Title: PSMB8 Proteasome subunit beta type-8 in Sus scrofa

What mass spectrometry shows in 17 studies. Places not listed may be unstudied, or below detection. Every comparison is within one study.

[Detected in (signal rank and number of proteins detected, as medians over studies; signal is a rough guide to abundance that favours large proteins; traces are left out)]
* fermented sausage (Sus scrofa with Lactococcus lactis) [no. 110 of 1900 (1 study)]
* ileal contents [no. 63 of 270 (1 study)]
* peripheral blood mononuclear cells [no. 580 of 2800 (1 study)]
* endometrium [no. 1000 of 5100 (1 study)]
* jejunum (Sus scrofa domesticus with Porcine epidemic diarrhea virus) [no. 540 of 1300 (1 study)]
* lung lower lobe [no. 940 of 3200 (1 study)]
* jejunum [no. 610 of 1300 (1 study)]
* lung [no. 1100 of 4600 (1 study)]
* lung upper lobe [no. 940 of 2900 (1 study)]
* lung [no. 1900 of 6100 (1 study)]
* jejunum [no. 1500 of 3500 (1 study)]
* distal colon [no. 1800 of 3200 (1 study)]
* pancreatic ductal organoids [no. 3100 of 8300 (1 study)]
* duodenum [no. 2200 of 3500 (1 study)]
* heart left ventricle [no. 2200 of 3500 (1 study)]
* skeletal muscle [no. 2000 of 3000 (1 study)]
* liver [no. 2800 of 5600 (1 study)]
* anterior pituitary cells [no. 3300 of 6400 (1 study)]
* pancreas [no. 4700 of 6900 (1 study)]

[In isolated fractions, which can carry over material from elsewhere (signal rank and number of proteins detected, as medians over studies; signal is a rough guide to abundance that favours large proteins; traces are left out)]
* liver, microsomes [no. 330 of 1600 (1 study)]

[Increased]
* 6 months vs 0 months old, small-body Lijiang pigs — longissimus dorsi muscle of small-body Lijiang pigs — 3.7-fold (n=3)